EIF3S2, Eukaryotic translation initiation factor 3 subunit I in Homo sapiens

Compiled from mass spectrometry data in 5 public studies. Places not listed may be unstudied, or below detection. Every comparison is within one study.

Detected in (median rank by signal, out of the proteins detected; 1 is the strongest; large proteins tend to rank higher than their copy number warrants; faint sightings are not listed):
• T2 cells	no. 440 of 4700 (1 study)
• hTERT-BJ-5ta fibroblasts	no. 490 of 2300 (1 study)
• coronary artery smooth muscle cells	no. 680 of 3600 (2 studies, 610 to 760)

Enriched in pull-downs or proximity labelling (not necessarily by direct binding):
• anti-FLAG (FLAG-TCF7L1) pull-down vs IgG control [chromatin immunoprecipitates from doxycycline-induced human H9-TCF7L1 embryonic stem cells]: 9.8× (n=3)